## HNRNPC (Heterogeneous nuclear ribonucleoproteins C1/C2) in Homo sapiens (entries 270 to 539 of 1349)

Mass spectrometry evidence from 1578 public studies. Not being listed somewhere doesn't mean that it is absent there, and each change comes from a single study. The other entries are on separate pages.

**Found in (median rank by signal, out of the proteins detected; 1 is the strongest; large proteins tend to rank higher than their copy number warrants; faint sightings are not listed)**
  pericytes (Homo sapiens with Human immunodeficiency virus 1 with Severe acute respiratory syndrome coronavirus 2) [#100 of 6500 (1 study)]
  fibroblasts [#98 of 5700 (6 studies, 38 to 500)]
  cholangiocytes [#110 of 7500 (1 study)]
  peripheral blood mononuclear cells [#100 of 5900 (5 studies, 49 to 580)]
  KURAMOCHI cells [#93 of 5100 (1 study)]
  pancreatic duct-like organoids [#94 of 5200 (2 studies, 90 to 99)]
  DKFZ-BT40 cells [#99 of 5600 (1 study)]
  HPAF-II cells [#82 of 3800 (2 studies, 73 to 90)]
  liver metastasis [#110 of 7000 (1 study)]
  SW48 cells [#77 of 3400 (1 study)]
  SF188 cells [#70 of 2800 (1 study)]
  brain microvascular endothelial cells [#93 of 4900 (5 studies, 63 to 110)]
  GP2d cells [#100 of 6200 (1 study)]
  OE19 cells [#76 of 3200 (1 study)]
  breast [#80 of 3500 (2 studies, 63 to 96)]
  double-positive cells [#100 of 5800 (1 study)]
  CD34+ bone marrow cells [#87 of 4100 (1 study)]
  luminal progenitor cells [#100 of 5800 (1 study)]
  CD3+ T cells [#76 of 3100 (1 study)]
  THP-1 cells (Homo sapiens with Semliki Forest virus) [#96 of 4900 (1 study)]
  Huh7 xenograft tumor (Homo sapiens with Mus musculus) [#91 of 4400 (1 study)]
  CHP-212 cells [#60 of 1900 (1 study)]
  induced regulatory T cells [#81 of 3500 (1 study)]
  SKOV3-IP1 cells [#110 of 6300 (1 study)]
  HT-29 cells [#120 of 7100 (6 studies, 40 to 500)]
  OVCAR-8 cells [#89 of 4100 (2 studies, 71 to 110)]
  H4 cells [#99 of 5100 (1 study)]
  LNCaP-abl cells [#60 of 1900 (1 study)]
  giant cell tumor of bone cells [#120 of 7000 (1 study)]
  valve interstitial cells [#120 of 7600 (1 study)]
  neurons [#110 of 5800 (1 study)]
  Huh7 cells (Homo sapiens with Zika virus) [#60 of 1800 (1 study)]
  Hs 578T cells [#110 of 5600 (2 studies, 57 to 160)]
  imBMEP-A cells [#84 of 3500 (1 study)]
  WM239A cells [#120 of 7200 (1 study)]
  OVSAHO cells [#100 of 5000 (1 study)]
  breast cell lines [#70 of 2300 (1 study)]
  A549 cells (Homo sapiens with Influenza A virus) [#120 of 7100 (4 studies, 38 to 280)]
  iPSC-derived cardioids [#98 of 4600 (1 study)]
  HL-60 cells [#78 of 2900 (4 studies, 40 to 180)]
  ovarian carcinoma [#97 of 4400 (1 study)]
  KYSE-270 cells [#130 of 8300 (1 study)]
  cortical neurons [#68 of 2200 (1 study)]
  2102Ep cells [#83 of 3200 (1 study)]
  regulatory T cells [#82 of 3100 (1 study)]
  HaCaT cells [#74 of 2500 (9 studies, middle half 61 to 88)]
  451Lu cells [#93 of 4000 (1 study)]
  PEER cells [#86 of 3400 (1 study)]
  DKFZ-BT66 cells [#110 of 5700 (1 study)]
  MFM223 and MDA-MB-231 cells [#120 of 6900 (1 study)]
  memory T cells [#110 of 5500 (1 study)]
  mesangial cells [#120 of 6800 (1 study)]
  conventional CD4+ T cells [#83 of 3000 (1 study)]
  glioblastoma cells [#92 of 3600 (7 studies, 32 to 740)]
  U251 cells [#110 of 5400 (3 studies, 38 to 170)]
  HK-2 cells (Homo sapiens with Severe acute respiratory syndrome coronavirus 2) [#100 of 4300 (1 study)]
  cultured cancer cells [#140 of 8300 (1 study)]
  THP-1 macrophages [#110 of 4800 (11 studies, middle half 74 to 160)]
  placenta barrier model [#130 of 7000 (1 study)]
  pancreatic cancer cell lines [#92 of 3500 (1 study)]
  BT-549 cells [#120 of 5900 (4 studies, 76 to 200)]
  cardiac endothelial cells [#140 of 8400 (1 study)]
  pluripotent stem cell-derived neurons [#100 of 4100 (1 study)]
  ACHN cells [#93 of 3400 (1 study)]
  MCF10A cells [#93 of 3400 (11 studies, middle half 70 to 120)]
  AsPC-1 cells [#100 of 4000 (3 studies, 76 to 120)]
  astrocytes [#100 of 4000 (3 studies, 62 to 130)]
  activated CD4+ T cells [#94 of 3400 (1 study)]
  lentoid bodies [#150 of 8700 (1 study)]
  H1688 cells [#75 of 2200 (1 study)]
  honeycomb cyst airway [#96 of 3500 (1 study)]
  mammary epithelial and breast cancer cell lines [#110 of 4300 (1 study)]
  NCI-H838 cells [#91 of 3100 (1 study)]
  HUVEC-CS cells [#120 of 5900 (1 study)]
  MM.1S cells [#120 of 5600 (8 studies, middle half 86 to 200)]
  CD8+ T cells [#79 of 2400 (4 studies, 32 to 100)]
  NCI-H1568 cells [#140 of 7200 (1 study)]
  Huh7 cells (Homo sapiens with Poliovirus) [#69 of 1800 (1 study)]
  lung endothelial cells [#150 of 8500 (1 study)]
  LNCaP cells [#120 of 5000 (8 studies, middle half 52 to 290)]
  umbilical cord blood [#77 of 2200 (1 study)]
  C-28/I2 cells [#100 of 3800 (1 study)]
  cardiac microtissue [#95 of 3300 (1 study)]
  SUM159PT cells [#120 of 5600 (5 studies, 62 to 250)]
  colon organoids [#96 of 3300 (3 studies, 70 to 1400)]
  MAST109 cells [#160 of 8700 (1 study)]
  iPSC-derived cardiomyocytes [#110 of 4600 (8 studies, middle half 54 to 170)]
  A673 cells [#130 of 5900 (2 studies, 96 to 160)]
  kidney endothelial cells [#150 of 8500 (1 study)]
  iPSC-derived skeletal muscle cells [#57 of 1200 (1 study)]
  iPS cells [#97 of 3400 (5 studies, 35 to 140)]
  breast tumor [#100 of 3700 (8 studies, middle half 96 to 130)]
  alveolar type 2 epithelial cells [#86 of 2600 (1 study)]
  head and neck squamous cell carcinoma tumor [#160 of 9200 (1 study)]
  MDA-MB-231 cells [#110 of 4300 (37 studies, middle half 67 to 190)]
  VM-Cub-1 cells [#83 of 2400 (1 study)]
  HUVEC [#130 of 6300 (6 studies, 27 to 1000)]
  A549 cells [#130 of 6200 (28 studies, middle half 86 to 240)]
  Mast97 cells [#160 of 8700 (1 study)]
  Capan-2 cells [#84 of 2400 (3 studies, 71 to 84)]
  SQ20B cells [#98 of 3200 (1 study)]
  Caco-2 cells (Homo sapiens with Severe acute respiratory syndrome coronavirus 2) [#120 of 5100 (4 studies, 95 to 260)]
  hTERT RPE-1 cells [#150 of 7100 (3 studies, 51 to 310)]
  monocytes [#95 of 3000 (3 studies, 69 to 110)]
  epithelium overlying fibroblastic foci [#88 of 2500 (1 study)]
  pancreatic islets [#120 of 4700 (3 studies, 51 to 140)]
  SCC13 cells [#120 of 4400 (1 study)]
  CD4+ CAR-T cells [#130 of 5100 (1 study)]
  monocyte-derived mature dendritic cells (Homo sapiens with Human alphaherpesvirus 2) [#110 of 3900 (1 study)]
  kidney tubular epithelial cells [#170 of 9200 (1 study)]
  liver endothelial cells [#160 of 8400 (1 study)]
  DLD-1 cells [#110 of 3800 (9 studies, middle half 86 to 120)]
  fibroblasts (Homo sapiens with human cytomegalovirus) [#140 of 6600 (1 study)]
  HEK293T cells (Homo sapiens with Human immunodeficiency virus 2) [#51 of 820 (1 study)]
  granulosa cells [#110 of 4000 (4 studies, 69 to 390)]
  thyroid gland [#96 of 2800 (2 studies, 93 to 99)]
  ReN-derived astrocytes [#87 of 2300 (1 study)]
  T47D cells [#120 of 4300 (8 studies, middle half 86 to 150)]
  mesenchymal stem cells [#140 of 6300 (3 studies, 100 to 150)]
  SK-HEP-1 cells [#110 of 3600 (1 study)]
  N/TERT keratinocytes [#120 of 4700 (1 study)]
  skin-derived mast cells [#120 of 4100 (1 study)]
  SW480 and SW620 cells [#110 of 3700 (1 study)]
  Purkinje cells [#110 of 3400 (1 study)]
  MCF7-TR cells [#66 of 1300 (1 study)]
  KCNR cells [#170 of 8700 (1 study)]
  gastric tumor tissue immune cells [#75 of 1600 (1 study)]
  monocyte-derived mature dendritic cells [#120 of 3900 (1 study)]
  HPAC cells [#92 of 2400 (3 studies, 73 to 93)]
  RPMI-8226 cells [#130 of 4900 (3 studies, 43 to 160)]
  epidermal keratinocytes [#100 of 2900 (3 studies, 94 to 210)]
  BPH1 cells [#75 of 1600 (1 study)]
  SUIT-2 cells [#90 of 2300 (2 studies, 87 to 94)]
  KGN cells [#120 of 4100 (3 studies, 82 to 220)]
  differentiated SH-SY5Y cells [#69 of 1300 (1 study)]
  cardiac organoids [#140 of 5200 (2 studies, 130 to 150)]
  pancreatic neuroendocrine neoplasm [#160 of 7000 (1 study)]
  Jurkat cells [#140 of 5300 (18 studies, middle half 50 to 260)]
  HEK293T cells (Homo sapiens with Human immunodeficiency virus 1) [#54 of 800 (1 study)]
  A549 cells (Homo sapiens with Severe acute respiratory syndrome coronavirus 2) [#120 of 4100 (4 studies, 79 to 170)]
  mature monocyte-derived dendritic cells [#120 of 3800 (1 study)]
  HFF-1 cells (Homo sapiens with Human betaherpesvirus 5) [#140 of 5100 (1 study)]
  BeWo b30 cells [#120 of 4000 (1 study)]
  CFPAC-1 cells [#91 of 2200 (2 studies, 83 to 99)]
  neural stem cells [#180 of 8400 (2 studies, 55 to 300)]
  melanoma [#170 of 7300 (3 studies, 140 to 2000)]
  A549-hACE2 cells (Homo sapiens with Severe acute respiratory syndrome coronavirus 2) [#160 of 6700 (1 study)]
  transplanted colon organoids [#130 of 4700 (1 study)]
  PC-3 cells [#160 of 6400 (9 studies, middle half 140 to 550)]
  SW480 cells [#160 of 6500 (9 studies, middle half 140 to 180)]
  craniopharyngioma [#120 of 3600 (1 study)]
  Kasumi-1 cells [#140 of 5000 (2 studies, 60 to 220)]
  A549-hACE2 cells [#160 of 6700 (1 study)]
  ECRF24 cells [#120 of 3300 (1 study)]
  Caki-1 cells [#94 of 2200 (3 studies, 69 to 160)]
  blood outgrowth endothelial cells [#180 of 8300 (1 study)]
  monocyte-derived mature dendritic cells (Homo sapiens with Human alphaherpesvirus 1) [#130 of 3900 (1 study)]
  HPDE cells [#100 of 2500 (1 study)]
  colorectal tumor [#150 of 5100 (4 studies, 110 to 430)]
  RERF-LC-KJ cells [#120 of 3300 (1 study)]
  SK-N-BE(2) cells [#170 of 6600 (2 studies, 45 to 290)]
  LM3 cells [#150 of 5300 (1 study)]
  bone marrow mesenchymal progenitor cells [#120 of 3500 (1 study)]
  ascending colon [#99 of 2300 (1 study)]
  A549 cells (Homo sapiens with Simian adenovirus Y25 with Severe acute respiratory syndrome coronavirus 2) [#170 of 6400 (1 study)]
  GAMG cells [#180 of 7000 (2 studies, 100 to 240)]
  telencephalic organoids [#160 of 5900 (1 study)]
  LUHMES cells [#140 of 4700 (2 studies, 22 to 270)]
  HepaRG cells [#99 of 2200 (1 study)]
  A549 cells (Homo sapiens with Influenza B virus) [#150 of 5300 (1 study)]
  spleen [#120 of 3200 (1 study)]
  iPSC-derived midbrain dopaminergic neurons [#170 of 6800 (2 studies, 32 to 320)]
  KM12SM cells [#170 of 6700 (1 study)]
  testicular peritubular cells [#110 of 2600 (2 studies, 94 to 120)]
  jejunal mucosa [#170 of 6400 (1 study)]
  SNU-387 cells [#170 of 6300 (2 studies, 140 to 200)]
  circulating osteoprogenitor cells [#110 of 2900 (1 study)]
  kidney tubules [#150 of 5000 (1 study)]
  epidermis of skin equivalent [#130 of 3700 (1 study)]
  mature monocyte-derived dendritic cells (Homo sapiens with human herpesvirus 1) [#130 of 3800 (1 study)]
  vertebra [#170 of 5700 (1 study)]
  HFFF-TERT fibroblasts (Homo sapiens with human cytomegalovirus) [#170 of 5800 (1 study)]
  SK-MEL-239 cells [#150 of 4700 (1 study)]
  ovary [#130 of 3600 (2 studies, 55 to 210)]
  UM-UC-3 cells [#140 of 4100 (2 studies, 110 to 180)]
  small intestine epithelium [#66 of 890 (1 study)]
  jejunal enterocytes [#180 of 6200 (1 study)]
  WM-266-4 cells [#110 of 2500 (1 study)]
  anterior lens capsule [#170 of 5500 (1 study)]
  cortical organoids [#160 of 4800 (5 studies, 49 to 280)]
  BT-20 cells [#180 of 6000 (2 studies, 50 to 300)]
  U2OS cells [#170 of 5400 (15 studies, middle half 110 to 290)]
  patient-derived glioblastoma cells [#150 of 4100 (1 study)]
  endometrium [#140 of 4000 (1 study)]
  high-grade glioma [#140 of 3500 (2 studies, 110 to 160)]
  A549 cells (Homo sapiens with Human adenovirus C serotype 5) [#170 of 5600 (1 study)]
  proximal colon [#91 of 1600 (1 study)]
  RPTEC/TERT1 cells [#130 of 3300 (2 studies, 110 to 150)]
  bone marrow plasma cells [#160 of 4900 (2 studies, 130 to 200)]
  pancreatic β-like cell spheroids [#110 of 2400 (1 study)]
  articular chondrocytes [#200 of 7200 (1 study)]
  tonsil [#140 of 3600 (2 studies, 41 to 240)]
  SU.86.86 cells [#210 of 7900 (1 study)]
  distal colon [#94 of 1600 (1 study)]
  intracellular in epithelial cells (Pseudomonas aeruginosa with Homo sapiens) [#160 of 4200 (1 study)]
  low-density neutrophils [#140 of 3200 (1 study)]
  UPMD2 cells [#140 of 3200 (1 study)]
  iPSC-derived myoblasts [#190 of 5700 (1 study)]
  coronary artery endothelial cells [#150 of 3900 (4 studies, 34 to 480)]
  Calu-3 cells (Homo sapiens with Severe acute respiratory syndrome coronavirus 2) [#210 of 7400 (4 studies, 63 to 240)]
  A-498 cells [#180 of 5300 (2 studies, 140 to 220)]
  teratoma [#140 of 3400 (1 study)]
  air-liquid interface bronchial epithelial cultures (Homo sapiens with Rhinovirus C) [#110 of 1900 (1 study)]
  SGBS preadipocytes [#130 of 2600 (1 study)]
  aortic endothelial cells [#200 of 6100 (2 studies, 120 to 270)]
  LS1034 cells [#220 of 7900 (1 study)]
  keratinocytes [#160 of 4000 (5 studies, 54 to 770)]
  HFF-1 cells [#180 of 5400 (3 studies, 140 to 420)]
  HPNE cells [#130 of 2600 (2 studies, 82 to 180)]
  olfactory mucosa [#150 of 3300 (1 study)]
  breast lobules [#77 of 900 (1 study)]
  NT2-D1 cells [#180 of 4800 (1 study)]
  MDA-MB-415 cells [#160 of 4000 (1 study)]
  MDA-MB-436 cells [#100 of 1600 (1 study)]
  ABC-1 cells [#150 of 3300 (1 study)]
  MCF7 and T47D cells [#220 of 7400 (1 study)]
  AC16 cells [#210 of 6500 (2 studies, 28 to 390)]
  cortex-derived Silk-Ovarioids [#63 of 580 (1 study)]
  acute myeloid leukemia cells [#170 of 4300 (1 study)]
  pancreatic tumor epithelium [#150 of 3200 (1 study)]
  hepatic progenitor cells [#150 of 3400 (1 study)]
  hESC-derived organoids [#220 of 7200 (1 study)]
  cardiac fibroblasts [#150 of 3200 (2 studies, 110 to 190)]
  naive pluripotent stem cells [#170 of 4300 (1 study)]
  liver sinusoidal endothelial cells [#220 of 6800 (1 study)]
  BxPC-3 cells [#140 of 2800 (4 studies, 86 to 160)]
  podocytes [#140 of 2900 (1 study)]
  adrenal gland [#210 of 6300 (3 studies, 94 to 440)]
  PC-3 and PC-3M cells [#140 of 2600 (1 study)]
  HGEK-16 gingival keratinocytes [#150 of 3100 (1 study)]
  A431/CCKBR cells [#160 of 3500 (1 study)]
  TT cells [#240 of 8100 (1 study)]
  gastric tumor tissue [#100 of 1500 (1 study)]
  oral squamous cell carcinoma [#180 of 4600 (1 study)]
  skin fibroblasts [#180 of 4300 (6 studies, 51 to 340)]
  intestinal organoid monolayers (Homo sapiens with microbial community) [#220 of 6300 (1 study)]
  enteroids [#220 of 6300 (1 study)]
  stem cell-derived islets [#190 of 4700 (1 study)]
  pancreatic ductal adenocarcinoma cells [#110 of 1400 (1 study)]
  COR-L24 cells [#260 of 8500 (1 study)]
  A431 cells [#220 of 6200 (4 studies, 27 to 410)]
  terminal ileum [#110 of 1500 (1 study)]
  epithelial cells [#150 of 2900 (1 study)]
  NCI-H1975 cells [#210 of 5500 (2 studies, 95 to 330)]
  HGEK-16 gingival keratinocytes (Homo sapiens with Aggregatibacter actinomycetemcomitans) [#160 of 3300 (1 study)]
  HGEK-16 gingival keratinocytes (Homo sapiens with Aggregatibacter aphrophilus) [#160 of 3300 (1 study)]
  iPSC-derived microglia [#200 of 4800 (4 studies, 94 to 270)]
  HCC38 cells [#89 of 960 (1 study)]
  KMS-34 cells [#200 of 4700 (1 study)]
  Ishikawa cells [#210 of 5400 (2 studies, 71 to 350)]
  OKF6/TERT1 cells [#180 of 4100 (1 study)]
  exocrine pancreas parenchyma [#140 of 2500 (1 study)]
  NCI-H660 cells [#280 of 9500 (1 study)]
  786-O cells [#120 of 1600 (3 studies, 100 to 230)]
  Hs 766T cells [#140 of 2400 (2 studies, 120 to 160)]
  SK-MEL-147 cells [#260 of 8000 (1 study)]
  outer foreskin [#72 of 600 (1 study)]
  HGEK-16 gingival keratinocytes (Homo sapiens with Aggregatibacter aphrophilus with Aggregatibacter actinomycetemcomitans) [#170 of 3300 (1 study)]
  SW1710 cells [#150 of 2500 (1 study)]
  HBEC3-KT cells [#200 of 4600 (1 study)]